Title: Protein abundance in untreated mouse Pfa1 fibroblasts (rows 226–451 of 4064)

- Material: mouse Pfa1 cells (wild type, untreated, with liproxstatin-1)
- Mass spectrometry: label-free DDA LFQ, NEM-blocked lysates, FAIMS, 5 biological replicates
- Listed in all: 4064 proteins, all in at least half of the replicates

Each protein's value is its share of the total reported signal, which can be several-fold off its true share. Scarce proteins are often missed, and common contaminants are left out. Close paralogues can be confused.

Gene,Accession,Protein name,Abundance (ppm),Detected in
Rpl29,P47915,Large ribosomal subunit protein eL29,770,5/5
Rpl21,O09167,Large ribosomal subunit protein eL21,770,4/5
Rpl10/Rpl10l,Q6ZWV3,Large ribosomal subunit protein uL16,760,5/5
Rnf213,E9Q555,E3 ubiquitin-protein ligase RNF213,760,5/5
Rps5,P97461,Small ribosomal subunit protein uS7,740,5/5
Eif6,O55135,Eukaryotic translation initiation factor 6,740,5/5
Pcbp1,P60335,Poly(rC)-binding protein 1,740,5/5
Anxa1,P10107,Annexin A1,740,5/5
Serpinb6,Q60854,Serpin B6,740,5/5
Hnrnpab,Q99020,Heterogeneous nuclear ribonucleoprotein A/B,720,5/5
Fdps,Q920E5,Farnesyl pyrophosphate synthase,720,5/5
Rac1/Rac3/Rac2,P63001,Ras-related C3 botulinum toxin substrate 1,700,5/5
Idh2,P54071,"Isocitrate dehydrogenase [NADP], mitochondrial",700,5/5
Hnrnpm,Q9D0E1,Heterogeneous nuclear ribonucleoprotein M,700,5/5
Rplp1,P47955,Large ribosomal subunit protein P1,690,3/5
Caprin1,Q60865,Caprin-1,690,5/5
Ruvbl1,P60122,RuvB-like 1,690,5/5
Cnn3,Q9DAW9,Calponin-3,690,5/5
Fau,P62862,Ubiquitin-like FUBI-ribosomal protein eS30 fusion protein,680,5/5
Cs,Q9CZU6,"Citrate synthase, mitochondrial",680,5/5
Myh10,Q61879,Myosin-10,670,5/5
Ywhag,P61982,14-3-3 protein gamma,660,5/5
Cacybp,Q9CXW3,Calcyclin-binding protein,660,5/5
Psma7,Q9Z2U0,Proteasome subunit alpha type-7,650,5/5
Rbm3,O89086,RNA-binding protein 3,650,5/5
Aldh2,P47738,"Aldehyde dehydrogenase, mitochondrial",650,5/5
Atic,Q9CWJ9,Bifunctional purine biosynthesis protein ATIC,650,5/5
Fkbp11,Q9D1M7,Peptidyl-prolyl cis-trans isomerase FKBP11,650,5/5
Anxa5,P48036,Annexin A5,650,5/5
Kpna2,P52293,Importin subunit alpha-1,650,5/5
Srsf2,Q62093,Serine/arginine-rich splicing factor 2,640,5/5
Ldhb,P16125,L-lactate dehydrogenase B chain,640,5/5
Nars1,Q8BP47,"Asparagine--tRNA ligase, cytoplasmic",640,5/5
Flnc,Q8VHX6,Filamin-C,630,5/5
Ppib,P24369,Peptidyl-prolyl cis-trans isomerase B,630,5/5
Msh6,P54276,DNA mismatch repair protein Msh6,630,5/5
Eif2s2,Q99L45,Eukaryotic translation initiation factor 2 subunit 2,630,5/5
Rpap3,Q9D706,RNA polymerase II-associated protein 3,630,5/5
Pcna,P17918,Proliferating cell nuclear antigen,620,5/5
Tpm4,Q6IRU2,Tropomyosin alpha-4 chain,620,5/5
Rpl26,P61255,Large ribosomal subunit protein uL24,610,5/5
Psma6,Q9QUM9,Proteasome subunit alpha type-6,610,5/5
Flnb,Q80X90,Filamin-B,610,5/5
Sptan1,P16546,"Spectrin alpha chain, non-erythrocytic 1",610,5/5
Tmsb10,Q6ZWY8,Thymosin beta-10,610,5/5
Cand1,Q6ZQ38,Cullin-associated NEDD8-dissociated protein 1,610,5/5
H1-0,P10922,Histone H1.0,590,5/5
Ybx3,Q9JKB3,Y-box-binding protein 3,590,5/5
Mdh1,P14152,"Malate dehydrogenase, cytoplasmic",590,5/5
Mcm4,P49717,DNA replication licensing factor MCM4,590,5/5
Gdi2,Q61598,Rab GDP dissociation inhibitor beta,590,5/5
Sarnp,Q9D1J3,SAP domain-containing ribonucleoprotein,580,5/5
Fbl,P35550,rRNA 2'-O-methyltransferase fibrillarin,580,5/5
Psmb6,Q60692,Proteasome subunit beta type-6,570,5/5
Rpl36,P47964,Large ribosomal subunit protein eL36,570,5/5
Khdrbs1,Q60749,"KH domain-containing, RNA-binding, signal transduction-associated protein 1",570,5/5
Snd1,Q78PY7,Staphylococcal nuclease domain-containing protein 1,560,5/5
Mcm5,P49718,DNA replication licensing factor MCM5,560,5/5
Syncrip,Q7TMK9,Heterogeneous nuclear ribonucleoprotein Q,560,5/5
Syne1,Q6ZWR6,Nesprin-1,560,4/5
H1-2,P15864,Histone H1.2,550,5/5
Atp5po,Q9DB20,"ATP synthase peripheral stalk subunit OSCP, mitochondrial",550,5/5
Cdv3,Q4VAA2,Protein CDV3,550,5/5
Eif1ax,Q8BMJ3,"Eukaryotic translation initiation factor 1A, X-chromosomal",550,5/5
Tardbp,Q921F2,TAR DNA-binding protein 43,550,5/5
Cstb,Q62426,Cystatin-B,550,5/5
Actn4,P57780,Alpha-actinin-4,540,5/5
Dars1,Q922B2,"Aspartate--tRNA ligase, cytoplasmic",540,5/5
Pgd,Q9DCD0,"6-phosphogluconate dehydrogenase, decarboxylating",540,5/5
Nolc1,E9Q5C9,Nucleolar and coiled-body phosphoprotein 1,540,5/5
Anxa3,O35639,Annexin A3,530,5/5
Eprs1,Q8CGC7,Bifunctional glutamate/proline--tRNA ligase,530,5/5
Eif2s3x/Eif2s3y,Q9Z0N1,"Eukaryotic translation initiation factor 2 subunit 3, X-linked",530,5/5
Rpl37a,P61514,Large ribosomal subunit protein eL43,530,5/5
Arf1/Arf3,P84078,ADP-ribosylation factor 1,530,5/5
Hmgb2,P30681,High mobility group protein B2,530,5/5
Cdk1,P11440,Cyclin-dependent kinase 1,520,5/5
Rpl23,P62830,Large ribosomal subunit protein uL14,520,5/5
Psmb5,O55234,Proteasome subunit beta type-5,520,5/5
Tufm,Q8BFR5,"Elongation factor Tu, mitochondrial",520,5/5
Psma5,Q9Z2U1,Proteasome subunit alpha type-5,520,5/5
Usp14,Q9JMA1,Ubiquitin carboxyl-terminal hydrolase 14,520,5/5
Cdc37,Q61081,Hsp90 co-chaperone Cdc37,520,5/5
Eftud2,O08810,116 kDa U5 small nuclear ribonucleoprotein component,520,5/5
Psma4,Q9R1P0,Proteasome subunit alpha type-4,520,5/5
G3bp1,P97855,Ras GTPase-activating protein-binding protein 1,510,5/5
Rab1a,Q5SW88,small monomeric GTPase,510,5/5
Ewsr1,Q61545,RNA-binding protein EWS,510,5/5
Tpm3,E9Q7Q3,"Tropomyosin 3, gamma",510,5/5
Dnaja1,P63037,DnaJ homolog subfamily A member 1,510,5/5
Rpl19,P84099,Large ribosomal subunit protein eL19,510,5/5
Taldo1,Q93092,Transaldolase,510,5/5
Rps10,P63325,Small ribosomal subunit protein eS10,500,5/5
Psmc1,P62192,26S proteasome regulatory subunit 4,500,5/5
Eif4e,P63073,Eukaryotic translation initiation factor 4E,500,5/5
Fxr1,Q61584,RNA-binding protein FXR1,500,5/5
Hnrnpc,Q9Z204,Heterogeneous nuclear ribonucleoproteins C1/C2,500,5/5
Tmpo,Q61033,"Lamina-associated polypeptide 2, isoforms alpha/zeta",500,5/5
Psat1,Q99K85,Phosphoserine aminotransferase,500,5/5
Nop58,Q6DFW4,Nucleolar protein 58,500,5/5
Dync1i2,O88487,Cytoplasmic dynein 1 intermediate chain 2,500,5/5
Itgb1,P09055,Integrin beta-1,490,5/5
Rps15,P62843,Small ribosomal subunit protein uS19,490,5/5
Dstn,Q9R0P5,Destrin,490,5/5
Clic1,Q9Z1Q5,Chloride intracellular channel protein 1,490,5/5
Eif4g1,E9PVC5,"Eukaryotic translation initiation factor 4, gamma 1",490,5/5
Psmb1,O09061,Proteasome subunit beta type-1,490,5/5
Mthfd1,Q922D8,"C-1-tetrahydrofolate synthase, cytoplasmic",490,5/5
Ppa1,Q9D819,Inorganic pyrophosphatase,480,5/5
Sf3b1,Q99NB9,Splicing factor 3B subunit 1,480,5/5
Calu,O35887,Calumenin,480,5/5
Park7,Q99LX0,Parkinson disease protein 7 homolog,480,5/5
Psma3,O70435,Proteasome subunit alpha type-3,480,5/5
Eif4b,Q8BGD9,Eukaryotic translation initiation factor 4B,470,5/5
Nop56,Q9D6Z1,Nucleolar protein 56,460,5/5
Cyb5b,Q9CQX2,Cytochrome b5 type B,460,5/5
Myh14,Q6URW6,Myosin-14,460,5/5
Ssb,P32067,Lupus La protein homolog,460,5/5
Csnk2a1,Q60737,Casein kinase II subunit alpha,460,4/5
Strap,Q9Z1Z2,Serine-threonine kinase receptor-associated protein,460,5/5
Ywhab,Q9CQV8,14-3-3 protein beta/alpha,460,5/5
Vdac2,Q60930,Non-selective voltage-gated ion channel VDAC2,450,5/5
Rab7a,P51150,Ras-related protein Rab-7a,450,5/5
Fn1,A0A087WR50,Fibronectin,450,5/5
Pcbp2,A0A2R8VHP9,Poly(rC) binding protein 2,450,5/5
Dhx9,E9QNN1,ATP-dependent RNA helicase A,450,5/5
Hnrnpd,Q60668,Heterogeneous nuclear ribonucleoprotein D0,450,5/5
Glud1,P26443,"Glutamate dehydrogenase 1, mitochondrial",450,5/5
Impdh2,P24547,Inosine-5'-monophosphate dehydrogenase 2,450,5/5
Rpl28,P41105,Large ribosomal subunit protein eL28,440,5/5
Ruvbl2,Q9WTM5,RuvB-like 2,440,5/5
Hmgb1,P63158,High mobility group protein B1,440,5/5
Prep,Q9QUR6,Prolyl endopeptidase,440,5/5
Nedd4,P46935,E3 ubiquitin-protein ligase NEDD4,440,5/5
Top2a,Q01320,DNA topoisomerase 2-alpha,440,5/5
Rpl35a,O55142,Large ribosomal subunit protein eL33,440,5/5
Rars1,Q9D0I9,"Arginine--tRNA ligase, cytoplasmic",440,5/5
Nme1,P15532,Nucleoside diphosphate kinase A,440,5/5
Hnrnpl,Q8R081,Heterogeneous nuclear ribonucleoprotein L,440,5/5
S100a11,P50543,Protein S100-A11,440,5/5
Elob,P62869,Elongin-B,430,5/5
Adss2,P46664,Adenylosuccinate synthetase isozyme 2,430,5/5
Gspt1,Q8R050,Eukaryotic peptide chain release factor GTP-binding subunit ERF3A,430,5/5
Kars1,Q99MN1,Lysine--tRNA ligase,430,5/5
Wdr1,O88342,WD repeat-containing protein 1,430,5/5
Dut,Q9CQ43,Deoxyuridine 5'-triphosphate nucleotidohydrolase,430,5/5
Eif3e,P60229,Eukaryotic translation initiation factor 3 subunit E,420,5/5
Tagln2,Q9WVA4,Transgelin-2,420,5/5
Alyref/Alyref2,O08583,THO complex subunit 4,420,5/5
Snrpd3,P62320,Small nuclear ribonucleoprotein Sm D3,420,5/5
Sbds,P70122,Ribosome maturation protein SBDS,420,4/5
Mapre1,Q61166,Microtubule-associated protein RP/EB family member 1,420,5/5
Gars1,Q9CZD3,Glycine--tRNA ligase,420,5/5
Sptbn1,Q62261,"Spectrin beta chain, non-erythrocytic 1",410,5/5
Asns,Q61024,Asparagine synthetase [glutamine-hydrolyzing],410,5/5
Marcks,P26645,Myristoylated alanine-rich C-kinase substrate,410,5/5
Snrpb/Snrpn,P27048,Small nuclear ribonucleoprotein-associated protein B,410,5/5
Rsl1d1,Q8BVY0,Ribosomal L1 domain-containing protein 1,410,5/5
Myl12a,Q6ZWQ9,"Myosin, light chain 12A, regulatory, non-sarcomeric",410,5/5
H2az2/H2az1,Q3THW5,Histone H2A.V,410,5/5
Actr3,Q99JY9,Actin-related protein 3,410,5/5
Ddx18,Q8K363,ATP-dependent RNA helicase DDX18,410,5/5
Matr3,Q8K310,Matrin-3,410,5/5
Ptms,Q9D0J8,Parathymosin,400,4/5
Zyx,Q62523,Zyxin,400,5/5
Khsrp,Q3U0V1,Far upstream element-binding protein 2,400,5/5
Psmc4,P54775,26S proteasome regulatory subunit 6B,400,5/5
Rab6a,P35279,Ras-related protein Rab-6A,400,5/5
Pdia6,Q922R8,Protein disulfide-isomerase A6,400,5/5
Srrm2,Q8BTI8,Serine/arginine repetitive matrix protein 2,400,5/5
Etfb,Q9DCW4,Electron transfer flavoprotein subunit beta,400,5/5
Gsto1,O09131,Glutathione S-transferase omega-1,400,5/5
Rps24,P62849,Small ribosomal subunit protein eS24,400,5/5
Gstp1,P19157,Glutathione S-transferase P 1,400,5/5
Slc3a2,P10852,Amino acid transporter heavy chain SLC3A2,400,5/5
Rad23b,P54728,UV excision repair protein RAD23 homolog B,400,5/5
Iqgap1,Q9JKF1,Ras GTPase-activating-like protein IQGAP1,390,5/5
Txnl1,Q8CDN6,Thioredoxin-like protein 1,390,5/5
Tln1,P26039,Talin-1,390,5/5
Map4,P27546,Microtubule-associated protein 4,390,5/5
Capza1,P47753,F-actin-capping protein subunit alpha-1,390,5/5
Nop2,Q922K7,28S rRNA (cytosine-C(5))-methyltransferase,390,5/5
Gm49804,A0A3B2W864,Small ribosomal subunit protein eS10,380,5/5
Atxn10,P28658,Ataxin-10,380,5/5
Srm,Q64674,Spermidine synthase,380,5/5
Ddx6,P54823,Probable ATP-dependent RNA helicase DDX6,380,5/5
Mcm6,P97311,DNA replication licensing factor MCM6,380,5/5
Ckap4,Q8BMK4,Cytoskeleton-associated protein 4,380,5/5
Ugdh,O70475,UDP-glucose 6-dehydrogenase,380,5/5
Ubap2l,Q80X50,Ubiquitin-associated protein 2-like,370,5/5
Uso1,Q9Z1Z0,General vesicular transport factor p115,370,5/5
Arpc1b,Q9WV32,Actin-related protein 2/3 complex subunit 1B,370,5/5
Aco2,Q99KI0,"Aconitate hydratase, mitochondrial",370,5/5
Srsf6,Q3TWW8,Serine/arginine-rich splicing factor 6,370,5/5
Atp5pd,Q9DCX2,"ATP synthase peripheral stalk subunit d, mitochondrial",370,5/5
Psmb4,P99026,Proteasome subunit beta type-4,370,5/5
Acat1,Q8QZT1,"Acetyl-CoA acetyltransferase, mitochondrial",370,5/5
Psma1,Q9R1P4,Proteasome subunit alpha type-1,370,5/5
Adsl,P54822,Adenylosuccinate lyase,370,5/5
Rangap1,P46061,Ran GTPase-activating protein 1,370,5/5
Nudc,O35685,Nuclear migration protein nudC,370,5/5
Xpo1,Q6P5F9,Exportin-1,360,5/5
Iars1,Q8BU30,"Isoleucine--tRNA ligase, cytoplasmic",360,5/5
Ahsa1,Q8BK64,Activator of 90 kDa heat shock protein ATPase homolog 1,360,5/5
Rpn2,Q9DBG6,Dolichyl-diphosphooligosaccharide--protein glycosyltransferase subunit 2,360,5/5
Cyb5r3,Q9DCN2,NADH-cytochrome b5 reductase 3,360,5/5
Psmc6,P62334,26S proteasome regulatory subunit 10B,360,5/5
St13,Q99L47,Hsc70-interacting protein,360,5/5
Gmps,Q3THK7,GMP synthase [glutamine-hydrolyzing],360,5/5
Cox5a,P12787,"Cytochrome c oxidase subunit 5A, mitochondrial",360,5/5
Srsf1,Q6PDM2,Serine/arginine-rich splicing factor 1,350,5/5
Arpc4,P59999,Actin-related protein 2/3 complex subunit 4,350,5/5
Rpl22l1,Q9D7S7,Ribosomal protein eL22-like 1,350,5/5
Capza2,P47754,F-actin-capping protein subunit alpha-2,350,5/5
Cald1,Q8VCQ8,Caldesmon 1,350,5/5
Psma2,P49722,Proteasome subunit alpha type-2,350,5/5
Lsm3,P62311,U6 snRNA-associated Sm-like protein LSm3,350,5/5
Septin11,Q8C1B7,Septin-11,340,5/5
U2af2,P26369,Splicing factor U2AF 65 kDa subunit,340,5/5
Mrto4,Q9D0I8,mRNA turnover protein 4 homolog,340,5/5
Dync1h1,Q9JHU4,Cytoplasmic dynein 1 heavy chain 1,340,5/5
Lsm2,O35900,U6 snRNA-associated Sm-like protein LSm2,340,5/5
Dpysl2,O08553,Dihydropyrimidinase-related protein 2,340,5/5
Eif3c,Q8R1B4,Eukaryotic translation initiation factor 3 subunit C,340,5/5
Lyar,Q08288,Cell growth-regulating nucleolar protein,330,5/5
Eif5b,Q05D44,Eukaryotic translation initiation factor 5B,330,5/5